== SIN3 transcription regulator family member B (Sin3b), Rattus norvegicus [A0ABK0LBX2] ==

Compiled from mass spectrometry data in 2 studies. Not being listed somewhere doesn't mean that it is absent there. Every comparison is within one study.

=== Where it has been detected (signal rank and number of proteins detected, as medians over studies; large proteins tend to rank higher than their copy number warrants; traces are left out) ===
- INS-1E cells | no. 3300 of 10000 (1 study)

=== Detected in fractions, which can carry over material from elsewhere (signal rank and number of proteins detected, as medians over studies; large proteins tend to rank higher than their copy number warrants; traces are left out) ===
- INS-1E cells, membranes | no. 1700 of 9300 (1 study)
- INS-1E cells, nucleus | no. 1800 of 9300 (1 study)

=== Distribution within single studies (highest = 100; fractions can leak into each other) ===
- fractions of INS-1E cells: nucleus 100, membranes 78, whole 33, cytoplasm 7

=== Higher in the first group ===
- rat alveolar macrophage NR8383 cells | iE-DAP with CDX vs iE-DAP alone | 1.7× (n=4)

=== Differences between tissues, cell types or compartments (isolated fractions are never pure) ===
- Rattus norvegicus INS-1E cells | cytoplasm vs total lysate | 6.8× lower (n=3)
- Rattus norvegicus INS-1E cells | membrane fraction vs total lysate | 2× higher (n=3)
- Rattus norvegicus INS-1E cells | nucleus vs total lysate | 2.8× higher (n=3)